## Heart polar metabolites in male C57BL/6J mice after 30 weeks of a high-fat high-sucrose (western) versus control diet

Male C57BL/6J mice ate either a western-style diet high in both fat and sucrose or a control diet for 30 weeks from 8 weeks of age. Hearts were freeze-clamped at collection and water-soluble metabolites were measured with a targeted positive-mode LC-MS/MS panel. Beta-alanine is the precursor of the muscle dipeptides carnosine and anserine.

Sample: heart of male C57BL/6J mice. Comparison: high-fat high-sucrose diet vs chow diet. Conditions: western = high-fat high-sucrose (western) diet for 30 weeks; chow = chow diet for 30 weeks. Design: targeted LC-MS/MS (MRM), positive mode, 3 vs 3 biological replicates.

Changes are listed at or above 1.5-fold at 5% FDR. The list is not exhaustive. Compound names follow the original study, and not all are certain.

Of 88 compounds tested, 1 was higher and none lower in “western” than in “chow”.

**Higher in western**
beta-Alanine | 1.8x, 3/3 agree

Beta-alanine was higher. Part of the same shift appears in the high-fat group but not in the high-sucrose group, so it appears to follow dietary fat rather than sucrose.